## Cox10 (similar to COX10 homolog, cytochrome c oxidase assembly protein, heme A: farnesyltransferase), Rattus norvegicus

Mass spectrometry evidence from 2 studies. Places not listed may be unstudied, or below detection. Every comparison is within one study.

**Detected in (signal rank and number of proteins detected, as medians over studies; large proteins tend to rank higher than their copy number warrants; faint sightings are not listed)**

• left ventricle — rank 3300 of 5400 (1 study)
• right ventricle — rank 3700 of 5300 (1 study)

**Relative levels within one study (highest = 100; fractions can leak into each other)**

• left ventricle 100, right ventricle 65, left atrium 27

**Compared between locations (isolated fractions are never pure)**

• membrane fraction vs total lysate, in Rattus norvegicus INS-1E cells: 2.5× higher (n=3)
• left atrium vs left ventricle, in heart tissue of rats: 3.2× lower (n=3)